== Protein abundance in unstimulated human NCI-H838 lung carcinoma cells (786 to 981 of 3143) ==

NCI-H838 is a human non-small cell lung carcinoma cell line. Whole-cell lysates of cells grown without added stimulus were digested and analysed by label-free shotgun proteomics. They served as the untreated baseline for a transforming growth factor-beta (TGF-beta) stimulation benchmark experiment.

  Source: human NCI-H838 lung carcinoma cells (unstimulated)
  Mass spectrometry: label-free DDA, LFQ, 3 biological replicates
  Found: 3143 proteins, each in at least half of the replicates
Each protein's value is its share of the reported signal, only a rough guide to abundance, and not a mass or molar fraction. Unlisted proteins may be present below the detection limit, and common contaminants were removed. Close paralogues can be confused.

PNPLA6 (Patatin-like phospholipase domain-containing protein 6) [Q8IY17]: 180 ppm; TARDBP (TAR DNA-binding protein 43) [Q13148]: 180 ppm; PTGFRN (Prostaglandin F2 receptor negative regulator) [Q9P2B2]: 170 ppm; FABP5 (Fatty acid-binding protein 5) [Q01469]: 170 ppm; HNRNPDL (Heterogeneous nuclear ribonucleoprotein D-like) [O14979]: 170 ppm; RPS28 (Small ribosomal subunit protein eS28) [P62857]: 170 ppm; PRDX4 (Peroxiredoxin-4) [Q13162]: 170 ppm; RCC2 (Protein RCC2) [Q9P258]: 170 ppm; PLOD1 (Procollagen-lysine,2-oxoglutarate 5-dioxygenase 1) [Q02809]: 170 ppm; FUBP3 (Far upstream element-binding protein 3) [Q96I24]: 170 ppm; MAGEC1 (Melanoma-associated antigen C1) [O60732]: 170 ppm; CHORDC1 (Cysteine and histidine-rich domain-containing protein 1) [Q9UHD1]: 170 ppm; PFKL (ATP-dependent 6-phosphofructokinase, liver type) [P17858]: 170 ppm; HSD17B12 (Very-long-chain 3-oxoacyl-CoA reductase) [Q53GQ0]: 170 ppm; PSMB7 (Proteasome subunit beta type-7) [Q99436]: 170 ppm; DIS3 (Exosome complex exonuclease RRP44) [Q9Y2L1]: 170 ppm; INPPL1 (Phosphatidylinositol 3,4,5-trisphosphate 5-phosphatase 2) [O15357]: 170 ppm; UMPS (Uridine 5'-monophosphate synthase) [P11172]: 170 ppm; EIF3M (Eukaryotic translation initiation factor 3 subunit M) [Q7L2H7]: 170 ppm; LYPLA2 (Acyl-protein thioesterase 2) [O95372]: 170 ppm; PSMB2 (Proteasome subunit beta type-2) [P49721]: 170 ppm; FKBP3 (Peptidyl-prolyl cis-trans isomerase FKBP3) [Q00688]: 170 ppm; DCTN1 (Dynactin subunit 1) [Q14203]: 170 ppm; APEH (Acylamino-acid-releasing enzyme) [P13798]: 170 ppm; STOML2 (Stomatin-like protein 2, mitochondrial) [Q9UJZ1]: 170 ppm; BZW1 (eIF5-mimic protein 2) [Q7L1Q6]: 170 ppm; RAB1A (Ras-related protein Rab-1A) [P62820]: 170 ppm; LRP1 (Prolow-density lipoprotein receptor-related protein 1) [Q07954]: 170 ppm; NASP (Nuclear autoantigenic sperm protein) [P49321]: 170 ppm; COTL1 (Coactosin-like protein) [Q14019]: 170 ppm.
DDAH1 (N(G),N(G)-dimethylarginine dimethylaminohydrolase 1) [O94760]: 170 ppm; ECPAS (Proteasome adapter and scaffold protein ECM29) [Q5VYK3]: 170 ppm; BASP1 (Brain acid soluble protein 1) [P80723]: 170 ppm; RAC1 (Ras-related C3 botulinum toxin substrate 1) [P63000]: 170 ppm; POR (NADPH--cytochrome P450 reductase) [P16435]: 160 ppm; SLC25A1 (Tricarboxylate transport protein, mitochondrial) [P53007]: 160 ppm; GYS1 (Glycogen [starch] synthase, muscle) [P13807]: 160 ppm; DNAJA2 (DnaJ homolog subfamily A member 2) [O60884]: 160 ppm; CAP2 (Adenylyl cyclase-associated protein 2) [P40123]: 160 ppm; S100A6 (Protein S100-A6) [P06703]: 160 ppm; SEC13 (Protein SEC13 homolog) [P55735]: 160 ppm; FBXO2 (F-box only protein 2) [Q9UK22]: 160 ppm; PITPNB (Phosphatidylinositol transfer protein beta isoform) [P48739]: 160 ppm; BZW2 (eIF5-mimic protein 1) [Q9Y6E2]: 160 ppm; PRMT5 (Protein arginine N-methyltransferase 5) [O14744]: 160 ppm; SLC7A5 (Large neutral amino acids transporter small subunit 1) [Q01650]: 160 ppm; NCKAP1 (Nck-associated protein 1) [Q9Y2A7]: 160 ppm; GTPBP4 (GTP-binding protein 4) [Q9BZE4]: 160 ppm; SUGT1 (Protein SGT1 homolog) [Q9Y2Z0]: 160 ppm; ARL6IP5 (PRA1 family protein 3) [O75915]: 160 ppm; RPL30 (Large ribosomal subunit protein eL30) [P62888]: 160 ppm; RPL34 (Large ribosomal subunit protein eL34) [P49207]: 160 ppm; ILK (Scaffold protein ILK) [Q13418]: 160 ppm; SCRN1 (Secernin-1) [Q12765]: 160 ppm; ERGIC2 (Endoplasmic reticulum-Golgi intermediate compartment protein 2) [Q96RQ1]: 160 ppm; PSMD5 (26S proteasome non-ATPase regulatory subunit 5) [Q16401]: 160 ppm; ACOT7 (Cytosolic acyl coenzyme A thioester hydrolase) [O00154]: 160 ppm; SBDS (Ribosome maturation protein SBDS) [Q9Y3A5]: 160 ppm; RPL29 (Large ribosomal subunit protein eL29) [P47914]: 160 ppm, seen in 2 of 3; VDAC3 (Non-selective voltage-gated ion channel VDAC3) [Q9Y277]: 160 ppm.
SMARCA5 (SWI/SNF-related matrix-associated actin-dependent regulator of chromatin subfamily A member 5) [O60264]: 160 ppm; DKC1 (H/ACA ribonucleoprotein complex subunit DKC1) [O60832]: 160 ppm; DARS2 (Aspartate--tRNA ligase, mitochondrial) [Q6PI48]: 160 ppm; PPP2R2A (Serine/threonine-protein phosphatase 2A 55 kDa regulatory subunit B alpha isoform) [P63151]: 160 ppm; MOGS (Mannosyl-oligosaccharide glucosidase) [Q13724]: 160 ppm; DDT/DDTL (D-dopachrome decarboxylase) [P30046]: 160 ppm; CARS1 (Cysteine--tRNA ligase, cytoplasmic) [P49589]: 160 ppm; VAPA (Vesicle-associated membrane protein-associated protein A) [Q9P0L0]: 160 ppm; ECHS1 (Enoyl-CoA hydratase, mitochondrial) [P30084]: 160 ppm; PPP2CB (Serine/threonine-protein phosphatase 2A catalytic subunit beta isoform) [P62714]: 160 ppm; IMUP (Immortalization up-regulated protein) [Q9GZP8]: 150 ppm; POLR2B (DNA-directed RNA polymerase II subunit RPB2) [P30876]: 150 ppm; RAB14 (Ras-related protein Rab-14) [P61106]: 150 ppm; BPNT1 (3'(2'),5'-bisphosphate nucleotidase 1) [O95861]: 150 ppm; AP3B1 (AP-3 complex subunit beta-1) [O00203]: 150 ppm; TNKS1BP1 (182 kDa tankyrase-1-binding protein) [Q9C0C2]: 150 ppm; LUC7L2 (Putative RNA-binding protein Luc7-like 2) [Q9Y383]: 150 ppm; EIF4H (Eukaryotic translation initiation factor 4H) [Q15056]: 150 ppm; ADK (Adenosine kinase) [P55263]: 150 ppm; UNC45A (Protein unc-45 homolog A) [Q9H3U1]: 150 ppm; ITGAV (Integrin alpha-V) [P06756]: 150 ppm; MAPK1 (Mitogen-activated protein kinase 1) [P28482]: 150 ppm; BSG (Basigin) [P35613]: 150 ppm; FEN1 (Flap endonuclease 1) [P39748]: 150 ppm; SLC1A5 (Neutral amino acid transporter B(0)) [Q15758]: 150 ppm; TBCB (Tubulin-folding cofactor B) [Q99426]: 150 ppm; TSN (Translin) [Q15631]: 150 ppm; VPS29 (Vacuolar protein sorting-associated protein 29) [Q9UBQ0]: 150 ppm; CPT1A (Carnitine O-palmitoyltransferase 1, liver isoform) [P50416]: 150 ppm; PRDX2 (Peroxiredoxin-2) [P32119]: 150 ppm.
RPL37A (Large ribosomal subunit protein eL43) [P61513]: 150 ppm; ARHGEF1 (Rho guanine nucleotide exchange factor 1) [Q92888]: 150 ppm; QPRT (Nicotinate-nucleotide pyrophosphorylase [carboxylating]) [Q15274]: 150 ppm; PGM3 (Phosphoacetylglucosamine mutase) [O95394]: 150 ppm; TUBB2A/TUBB2B (Tubulin beta-2A chain) [Q13885]: 150 ppm; SMARCC1 (SWI/SNF complex subunit SMARCC1) [Q92922]: 150 ppm; SGPL1 (Sphingosine-1-phosphate lyase 1) [O95470]: 150 ppm; MCCC2 (Methylcrotonoyl-CoA carboxylase beta chain, mitochondrial) [Q9HCC0]: 150 ppm; COPS2 (COP9 signalosome complex subunit 2) [P61201]: 150 ppm; GRSF1 (G-rich sequence factor 1) [Q12849]: 150 ppm; MYH14 (Myosin-14) [Q7Z406]: 150 ppm; ARHGAP1 (Rho GTPase-activating protein 1) [Q07960]: 150 ppm; RTCA (RNA 3'-terminal phosphate cyclase) [O00442]: 150 ppm; TMED2 (Transmembrane emp24 domain-containing protein 2) [Q15363]: 150 ppm; PRPF6 (Pre-mRNA-processing factor 6) [O94906]: 150 ppm; CSTB (Cystatin-B) [P04080]: 140 ppm; ACSL3 (Fatty acid CoA ligase Acsl3) [O95573]: 140 ppm; AP2A2 (AP-2 complex subunit alpha-2) [O94973]: 140 ppm; ESD (S-formylglutathione hydrolase) [P10768]: 140 ppm; DLST (Dihydrolipoyllysine-residue succinyltransferase component of 2-oxoglutarate dehydrogenase complex, mitochondrial) [P36957]: 140 ppm; DRG1 (Developmentally-regulated GTP-binding protein 1) [Q9Y295]: 140 ppm; KLC1 (Kinesin light chain 1) [Q07866]: 140 ppm; SUCLG1 (Succinate--CoA ligase [ADP/GDP-forming] subunit alpha, mitochondrial) [P53597]: 140 ppm; ACOT9 (Acyl-coenzyme A thioesterase 9, mitochondrial) [Q9Y305]: 140 ppm; ICAM1 (Intercellular adhesion molecule 1) [P05362]: 140 ppm; BUB3 (Mitotic checkpoint protein BUB3) [O43684]: 140 ppm; SNRPD2 (Small nuclear ribonucleoprotein Sm D2) [P62316]: 140 ppm; NPLOC4 (Nuclear protein localization protein 4 homolog) [Q8TAT6]: 140 ppm; CTPS1 (CTP synthase 1) [P17812]: 140 ppm; TOMM40 (Mitochondrial import receptor subunit TOM40 homolog) [O96008]: 140 ppm.
SF3A3 (Splicing factor 3A subunit 3) [Q12874]: 140 ppm; ZYX (Zyxin) [Q15942]: 140 ppm; DCTN2 (Dynactin subunit 2) [Q13561]: 140 ppm; TMPO (Lamina-associated polypeptide 2, isoform alpha) [P42166]: 140 ppm; LPP (Lipoma-preferred partner) [Q93052]: 140 ppm; ASPH (Aspartyl/asparaginyl beta-hydroxylase) [Q12797]: 140 ppm; NOLC1 (Nucleolar and coiled-body phosphoprotein 1) [Q14978]: 140 ppm; SLC2A1 (Solute carrier family 2, facilitated glucose transporter member 1) [P11166]: 140 ppm; SERPINB1 (Leukocyte elastase inhibitor) [P30740]: 140 ppm; PRPSAP2 (Phosphoribosyl pyrophosphate synthase-associated protein 2) [O60256]: 140 ppm; ADSS2 (Adenylosuccinate synthetase isozyme 2) [P30520]: 140 ppm; TIMM44 (Mitochondrial import inner membrane translocase subunit TIM44) [O43615]: 140 ppm; PLOD3 (Multifunctional procollagen lysine hydroxylase and glycosyltransferase LH3) [O60568]: 140 ppm; NIT2 (Omega-amidase NIT2) [Q9NQR4]: 140 ppm; PPM1G (Protein phosphatase 1G) [O15355]: 140 ppm; FLII (Protein flightless-1 homolog) [Q13045]: 140 ppm; PAFAH1B2 (Platelet-activating factor acetylhydrolase IB subunit alpha2) [P68402]: 140 ppm; DUT (Deoxyuridine 5'-triphosphate nucleotidohydrolase, mitochondrial) [P33316]: 140 ppm; BOLA2 (BolA-like protein 2) [Q9H3K6]: 140 ppm; HMGN2 (Non-histone chromosomal protein HMG-17) [P05204]: 140 ppm; PHLDB2 (Pleckstrin homology-like domain family B member 2) [Q86SQ0]: 140 ppm; CAPRIN1 (Caprin-1) [Q14444]: 140 ppm; EIF5 (Eukaryotic translation initiation factor 5) [P55010]: 140 ppm; MYDGF (Myeloid-derived growth factor) [Q969H8]: 140 ppm; CTNNA1 (Catenin alpha-1) [P35221]: 140 ppm; SEPTIN11 (Septin-11) [Q9NVA2]: 140 ppm; COASY (Bifunctional coenzyme A synthase) [Q13057]: 140 ppm; XPNPEP1 (Xaa-Pro aminopeptidase 1) [Q9NQW7]: 130 ppm; NAPRT (Nicotinate phosphoribosyltransferase) [Q6XQN6]: 130 ppm; ANXA4 (Annexin A4) [P09525]: 130 ppm.
COPE (Coatomer subunit epsilon) [O14579]: 130 ppm; ITPA (Inosine triphosphate pyrophosphatase) [Q9BY32]: 130 ppm; DYNC1LI2 (Cytoplasmic dynein 1 light intermediate chain 2) [O43237]: 130 ppm; GNPDA1 (Glucosamine-6-phosphate deaminase 1) [P46926]: 130 ppm; GRHPR (Glyoxylate reductase/hydroxypyruvate reductase) [Q9UBQ7]: 130 ppm; PSME1 (Proteasome activator complex subunit 1) [Q06323]: 130 ppm; RBM8A (RNA-binding protein 8A) [Q9Y5S9]: 130 ppm; DIAPH1 (Protein diaphanous homolog 1) [O60610]: 130 ppm; GFUS (GDP-L-fucose synthase) [Q13630]: 130 ppm; PPME1 (Protein phosphatase methylesterase 1) [Q9Y570]: 130 ppm; USP7 (Ubiquitin carboxyl-terminal hydrolase 7) [Q93009]: 130 ppm; CAV1 (Caveolin-1) [Q03135]: 130 ppm; ERO1A (ERO1-like protein alpha) [Q96HE7]: 130 ppm; ANP32E (Acidic leucine-rich nuclear phosphoprotein 32 family member E) [Q9BTT0]: 130 ppm; XRN2 (5'-3' exoribonuclease 2) [Q9H0D6]: 130 ppm; PAPSS1 (Bifunctional 3'-phosphoadenosine 5'-phosphosulfate synthase 1) [O43252]: 130 ppm; ABCD3 (ATP-binding cassette sub-family D member 3) [P28288]: 130 ppm; IDH3A (Isocitrate dehydrogenase [NAD] subunit alpha, mitochondrial) [P50213]: 130 ppm; RRP12 (RRP12-like protein) [Q5JTH9]: 130 ppm; ACSL4 (Long-chain-fatty-acid--CoA ligase 4) [O60488]: 130 ppm; NDUFS1 (NADH-ubiquinone oxidoreductase 75 kDa subunit, mitochondrial) [P28331]: 130 ppm; AK2 (Adenylate kinase 2, mitochondrial) [P54819]: 130 ppm; NOP2 (28S rRNA (cytosine(4447)-C(5))-methyltransferase) [P46087]: 130 ppm; CYB5B (Cytochrome b5 type B) [O43169]: 130 ppm; CSNK2A2 (Casein kinase II subunit alpha') [P19784]: 130 ppm; DNAJB1 (DnaJ homolog subfamily B member 1) [P25685]: 130 ppm; SCFD1 (Sec1 family domain-containing protein 1) [Q8WVM8]: 130 ppm; FAM120A (Constitutive coactivator of PPAR-gamma-like protein 1) [Q9NZB2]: 130 ppm; SRP54 (Signal recognition particle subunit SRP54) [P61011]: 130 ppm; RELA (Transcription factor p65) [Q04206]: 130 ppm.
AIP (AH receptor-interacting protein) [O00170]: 130 ppm; CNN2 (Calponin-2) [Q99439]: 130 ppm; RPA1 (Replication protein A 70 kDa DNA-binding subunit) [P27694]: 130 ppm; PGLS (6-phosphogluconolactonase) [O95336]: 130 ppm; MGST1 (Microsomal glutathione S-transferase 1) [P10620]: 130 ppm; ERGIC3 (Endoplasmic reticulum-Golgi intermediate compartment protein 3) [Q9Y282]: 130 ppm; PSMD8 (26S proteasome non-ATPase regulatory subunit 8) [P48556]: 130 ppm; HNRNPAB (Heterogeneous nuclear ribonucleoprotein A/B) [Q99729]: 130 ppm; CD2AP (CD2-associated protein) [Q9Y5K6]: 130 ppm; HDAC1 (Histone deacetylase 1) [Q13547]: 130 ppm; SSR1 (Translocon-associated protein subunit alpha) [P43307]: 130 ppm; FTSJ3 (pre-rRNA 2'-O-ribose RNA methyltransferase FTSJ3) [Q8IY81]: 120 ppm; DNAJC13 (DnaJ homolog subfamily C member 13) [O75165]: 120 ppm; PRKACB (cAMP-dependent protein kinase catalytic subunit beta) [P22694]: 120 ppm; MYG1 (MYG1 exonuclease) [Q9HB07]: 120 ppm; GLB1 (Beta-galactosidase) [P16278]: 120 ppm.